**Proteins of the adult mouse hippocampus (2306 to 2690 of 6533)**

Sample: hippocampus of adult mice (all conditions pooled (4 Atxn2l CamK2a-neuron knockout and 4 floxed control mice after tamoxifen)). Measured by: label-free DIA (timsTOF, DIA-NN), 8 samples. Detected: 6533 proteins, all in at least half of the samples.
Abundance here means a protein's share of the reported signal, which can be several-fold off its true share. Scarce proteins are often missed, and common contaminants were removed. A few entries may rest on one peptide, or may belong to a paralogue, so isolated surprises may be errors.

Rank	Gene name	Name	Organism	Abundance (ppm)	Seen in
2306	MLEC			52	8/8
2307	CRYZ			52	8/8
2308	OGFRL1			52	8/8
2309	PLEKHG5			52	8/8
2310	SRRM2			52	8/8
2311	KCNN2			52	8/8
2312	NELL2			52	8/8
2313	IQSEC3			52	8/8
2314	DNAJC8			52	8/8
2315	GSTM1			52	8/8
2316	C1QL3			52	8/8
2317	CDK14			52	8/8
2318	DDX42			52	8/8
2319	RWDD1			52	8/8
2320	TCERG1			52	8/8
2321	TTBK1			52	8/8
2322	PNN			52	8/8
2323	LARP1			52	8/8
2324	GSK3A			52	8/8
2325	PSME3			52	8/8
2326	EDC3			52	8/8
2327	HIKESHI			52	8/8
2328	PIN4			52	8/8
2329	AKT3			52	8/8
2330	KATNAL2			52	4/8
2331	SPARC			51	8/8
2332	CLVS1			51	8/8
2333	WDR82			51	8/8
2334	ITGA6			51	8/8
2335	NUFIP2			51	8/8
2336	MON2			51	8/8
2337	PRKRA			51	8/8
2338	TTLL12			51	8/8
2339	PUM1			51	8/8
2340	DDX46			51	8/8
2341	CNIH2			51	8/8
2342	UPF3B			51	8/8
2343	SF3A3			51	8/8
2344	PNCK			51	8/8
2345	FAM98A			51	8/8
2346	RNF126			51	8/8
2347	ALDH18A1			51	8/8
2348	DDX23			51	8/8
2349	TAOK2			51	8/8
2350	MRPS25			51	8/8
2351	HNRNPUL2			51	6/8
2352	ANXA3			51	8/8
2353	TBC1D24			51	8/8
2354	RASA3			51	8/8
2355	DOCK3			51	8/8
2356	SIPA1L3			51	8/8
2357	ATG7			51	8/8
2358	PPP1R1B			51	8/8
2359	METAP1			51	8/8
2360	CADM1			51	8/8
2361	PTGR2			51	8/8
2362	RCC2			51	8/8
2363	PTPN5			51	8/8
2364	TXNDC5			51	8/8
2365	NRDC			51	8/8
2366	PICK1			51	8/8
2367	SNRPB2			51	8/8
2368	ANKRD46			51	8/8
2369	RTF1			51	8/8
2370	POLR2E			51	8/8
2371	ME2			51	8/8
2372	OS9			51	8/8
2373	THNSL1			50	8/8
2374	CUL4A			50	8/8
2375	NTRK3			50	8/8
2376	AMPD3			50	8/8
2377	RAPGEFL1			50	8/8
2378	CRELD1			50	8/8
2379	KCMF1			50	8/8
2380	GABRA2			50	8/8
2381	MAP1S			50	8/8
2382	COMT			50	8/8
2383	RAB30			50	8/8
2384	EPHB2			50	8/8
2385	SCN2B			50	8/8
2386	BSDC1			50	8/8
2387	GK2			50	8/8
2388	SVOP			50	8/8
2389	RUFY1			50	8/8
2390	RPTOR			50	8/8
2391	ARVCF			50	8/8
2392	RTCA			50	8/8
2393	MMGT1			50	8/8
2394	CACNB2			50	8/8
2395	SCN1A			50	8/8
2396	TRIAP1			50	8/8
2397	UBXN6			50	8/8
2398	PTEN			50	8/8
2399	MCRIP1			50	8/8
2400	IDI1			50	8/8
2401	TNPO3			50	8/8
2402	GLYR1			49	8/8
2403	ARMT1			49	8/8
2404	DOCK9			49	8/8
2405	COPG2			49	8/8
2406	VPS41			49	8/8
2407	SYT17			49	8/8
2408	RASA1			49	8/8
2409	MRPL10			49	7/8
2410	TIMM50			49	8/8
2411	LRRC4B			49	8/8
2412	ARFGEF3			49	8/8
2413	ARHGAP5			49	8/8
2414	GAMT			49	8/8
2415	RAB3GAP2			49	8/8
2416	RALA			49	8/8
2417	TIAM1			49	8/8
2418	PTN			49	8/8
2419	MTFP1			49	8/8
2420	NIT1			49	8/8
2421	ACTL6B			49	8/8
2422	GRIP1			49	8/8
2423	DRG1			49	8/8
2424	PAF1			49	8/8
2425	SPART			49	8/8
2426	DGKZ			49	8/8
2427	ZNF326			49	8/8
2428	TOP1			49	8/8
2429	KATNB1			49	8/8
2430	GABRB3			49	8/8
2431	SRGAP2			48	8/8
2432	ADGRB2			48	8/8
2433	UCHL5			48	8/8
2434	TUSC3			48	8/8
2435	NANP			48	8/8
2436	SLC25A19			48	8/8
2437	MTURN			48	8/8
2438	PPIH			48	8/8
2439	WDFY1			48	8/8
2440	TTC39C			48	8/8
2441	KIAA1549L	UPF0606 protein KIAA1549L homolog isoform X2	Odocoileus virginianus	48	8/8
2442	NRAS			48	8/8
2443	CAPNS1			48	8/8
2444	ILK			48	8/8
2445	SERPINB6			48	8/8
2446	ACSF2			48	8/8
2447	STIM2			48	8/8
2448	ARHGAP23			48	8/8
2449	FGD4			48	8/8
2450	LIMCH1			48	8/8
2451	STX4			48	8/8
2452	SF3B3			48	8/8
2453	TAGLN2			48	8/8
2454	SYT5			48	8/8
2455	REPS1			48	8/8
2456	CHGB			48	8/8
2457	TIMP2			48	8/8
2458	OSGEP			47	8/8
2459	DHRS1			47	8/8
2460	EXOC6B			47	8/8
2461	STXBP3			47	8/8
2462	INPP5F			47	8/8
2463	OBI1			47	7/8
2464	PLXNB2			47	8/8
2465	PARP1			47	8/8
2466	PPP1R21			47	8/8
2467	NAV1			47	8/8
2468	NRBP2			47	8/8
2469	MYLK			47	8/8
2470	SNX3			47	8/8
2471	ELAC1			47	8/8
2472	HYCC2			47	8/8
2473	HMGA1			47	8/8
2474	RASAL2			47	8/8
2475	IGSF9B			47	8/8
2476	ENDOG			47	8/8
2477	ACTG2			47	8/8
2478	DCAF7			47	8/8
2479	STK38L			47	8/8
2480	AFG1L			47	8/8
2481	NWD2			47	8/8
2482	ENPP4			47	8/8
2483	SEC24A			47	8/8
2484	RPRD1A			47	8/8
2485	LYRM4			47	8/8
2486	ATXN10			47	8/8
2487	SEH1L			47	8/8
2488	PPIG			47	8/8
2489	UBFD1			47	8/8
2490	NDUFAF2			47	8/8
2491	CNOT3			47	8/8
2492	GSTA2			47	7/8
2493	DIP2C			47	8/8
2494	RUNDC3A			47	8/8
2495	ERO1A			47	8/8
2496	PSMD5			47	8/8
2497	IPO9			46	8/8
2498	ABHD16A			46	8/8
2499	CDC34			46	8/8
2500	AGFG1			46	8/8
2501	ZDHHC5			46	8/8
2502	RAB4B			46	8/8
2503	RANBP9			46	8/8
2504	KCNIP2			46	8/8
2505	WBP11			46	8/8
2506	BORCS5			46	8/8
2507	ATXN2L			46	8/8
2508	LRRC59			46	8/8
2509	ARF3			46	8/8
2510	TTC9B			46	8/8
2511	ADAM10			46	8/8
2512	TMED2			46	8/8
2513	MAP4K3			46	8/8
2514	PTPRF			46	8/8
2515	FBXL17			46	8/8
2516	AKAP2			46	8/8
2517	CPSF6			46	8/8
2518	WDR5			46	8/8
2519	SMU1			46	8/8
2520	CORO6			46	8/8
2521	RAB11FIP2			46	8/8
2522	LGI2			46	8/8
2523	ACOT11			46	8/8
2524	SLC17A6			46	8/8
2525	ADSS1			46	8/8
2526	SUPT5H			46	8/8
2527	FLII			46	8/8
2528	REM2			46	8/8
2529	STAU1			46	8/8
2530	NMT2			45	8/8
2531	ADCY8			45	8/8
2532	LRRTM1			45	8/8
2533	THYN1			45	8/8
2534	YME1L1			45	8/8
2535	TMCC1			45	8/8
2536	NHERF2			45	8/8
2537	REPS2			45	8/8
2538	PIK3R1			45	8/8
2539	TRAPPC10			45	8/8
2540	SDCBP			45	8/8
2541	VMP1			45	8/8
2542	VPS33B			45	8/8
2543	PCDH19			45	8/8
2544	ABCB8			45	8/8
2545	FEZ1			45	8/8
2546	TOP2B			45	8/8
2547	TENM4			45	8/8
2548	SLC25A16			45	8/8
2549	NRIP2			45	8/8
2550	GIPC1			45	8/8
2551	DGKD			45	8/8
2552	PLCG1			45	8/8
2553	FRG1			45	8/8
2554	SNF8			45	8/8
2555	TFRC			45	8/8
2556	GLDC			45	8/8
2557	SCG3			45	8/8
2558	USP4			45	8/8
2559	RAB27B			45	8/8
2560	SH3PXD2A			45	8/8
2561	TMEM63B			45	8/8
2562	AIDA			45	8/8
2563	CHM			45	8/8
2564	TMCC2			45	8/8
2565	OCRL			45	8/8
2566	ARL15			45	8/8
2567	DNAJB2			45	8/8
2568	ATP9A			45	8/8
2569	CCDC85A			44	8/8
2570	NRXN2			44	8/8
2571	BIRC6			44	8/8
2572	SPON1			44	8/8
2573	NUP107			44	8/8
2574	LSM3			44	8/8
2575	MRPL39			44	8/8
2576	CLCN4			44	8/8
2577	NUP58			44	8/8
2578	C18orf25			44	8/8
2579	NOVA1			44	8/8
2580	SMARCE1			44	8/8
2581	tmem263	Cation/H+ exchanger protein 2	Oreochromis niloticus	44	8/8
2582	CNOT4			44	8/8
2583	GLT1D1			44	8/8
2584	ADCY2			44	8/8
2585	LYRM9			44	8/8
2586	NOL3			44	7/8
2587	YTHDF1			44	8/8
2588	SHC3			44	8/8
2589	PTPRG			44	8/8
2590	ISCA1			44	8/8
2591	SV2B			44	8/8
2592	CSTF3			44	8/8
2593	SPAST			43	8/8
2594	VPS11			43	8/8
2595	PQBP1			43	8/8
2596	LRRFIP2			43	8/8
2597	MARS1			43	8/8
2598	MLST8			43	8/8
2599	PGAM5			43	8/8
2600	NCK2			43	8/8
2601	CHMP1A			43	8/8
2602	PMPCB			43	8/8
2603	PIANP			43	8/8
2604	RGS10			43	8/8
2605	UQCR11			43	8/8
2606	IDE			43	8/8
2607	RGS14			43	8/8
2608	AIFM3			43	8/8
2609	RCC1			43	8/8
2610	GNAI3			43	8/8
2611	RPRD1B			43	8/8
2612	GFUS			43	8/8
2613	RGS7BP			43	8/8
2614	GOLPH3			43	8/8
2615	FTO			43	8/8
2616	BLVRB			43	8/8
2617	DAAM2			43	8/8
2618	EFTUD2			43	8/8
2619	NSG2			43	8/8
2620	ATG16L1			43	8/8
2621	IQCB1			43	8/8
2622	POLR2A			43	8/8
2623	GMDS			43	8/8
2624	PTPRR			43	8/8
2625	COA3			43	8/8
2626	RBBP9			43	8/8
2627	CDC37L1			42	8/8
2628	GPC4			42	8/8
2629	ZC3H15			42	8/8
2630	FBXO22			42	8/8
2631	HDAC1			42	8/8
2632	CFAP36			42	8/8
2633	CES1			42	8/8
2634	RGS6			42	8/8
2635	FAM91A1			42	8/8
2636	GOPC			42	8/8
2637	UPF2			42	8/8
2638	CELF5			42	8/8
2639	MRPL48			42	8/8
2640	NEBL			42	8/8
2641	MIPEP			42	8/8
2642	BMPR2			42	8/8
2643	SPRYD4			42	8/8
2644	TMED4			42	8/8
2645	MRPS23			42	8/8
2646	EEFSEC			42	8/8
2647	CCDC22			42	8/8
2648	PHKA1			42	8/8
2649	DMD			42	8/8
2650	ATG2B			42	8/8
2651	NUP205			42	8/8
2652	UVRAG			42	8/8
2653	KIF5A			42	8/8
2654	ADCY3			42	8/8
2655	HERC4			42	8/8
2656	PYGL			42	8/8
2657	GOLGA3			42	8/8
2658	ALG5			41	8/8
2659	DDHD1			41	8/8
2660	NKIRAS2			41	8/8
2661	SLC44A2			41	8/8
2662	KATNAL1			41	8/8
2663	ROBO2			41	8/8
2664	NT5C1A			41	8/8
2665	GMPPB			41	8/8
2666	LMAN2			41	8/8
2667	CCDC43			41	8/8
2668	SELENOT			41	8/8
2669	TNC			41	8/8
2670	GGCT			41	8/8
2671	SUGP2			41	8/8
2672	ACBD3			41	8/8
2673	ACADS			41	8/8
2674	NUP62			41	8/8
2675	SPIRE1			41	8/8
2676	RNPEP			41	8/8
2677	SLC25A23			41	8/8
2678	SMARCD1			41	8/8
2679	GMPPA			41	8/8
2680	RTN4			41	8/8
2681	RCAN1			41	8/8
2682	SYN3			41	8/8
2683	SMCHD1			41	8/8
2684	MARCHF5			41	8/8
2685	IMPDH1			41	8/8
2686	PRKAG1			41	8/8
2687	NSUN2			41	8/8
2688	XRN2			41	8/8
2689	CUTC			40	8/8
2690	AKR1E2			40	6/8